Competition of a tubulin-binding photo-affinity probe by its parent compound in human HL-60 cells

HL-60 acute myeloid leukaemia cells were pre-treated with an excess of a differentiation-inducing parent compound before adding a photo-affinity probe built from it, and compared with cells given the probe alone. After UV crosslinking, the probe-labelled proteins were biotinylated by click chemistry and pulled down on NeutrAvidin beads. Proteins whose capture falls when the parent compound is present are likely to share its binding site.

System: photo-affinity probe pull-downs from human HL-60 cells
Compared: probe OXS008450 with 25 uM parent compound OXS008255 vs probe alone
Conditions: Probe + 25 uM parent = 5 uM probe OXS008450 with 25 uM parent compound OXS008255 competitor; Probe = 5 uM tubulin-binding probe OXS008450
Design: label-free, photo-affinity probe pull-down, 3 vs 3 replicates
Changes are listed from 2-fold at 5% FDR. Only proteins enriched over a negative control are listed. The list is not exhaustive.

Of 295 proteins tested, none was higher and 2 lower in “Probe + 25 uM parent” than in “Probe”.

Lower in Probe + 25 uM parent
TUBB/TUBB2B/TUBB2A [2.4x, 3/3 agree]
DCTPP1 [2.4x, 3/3 agree]

Capture of beta-tubulin and dCTP pyrophosphatase 1 (DCTPP1) drops with excess parent compound, consistent with tubulin being a direct target of this compound series.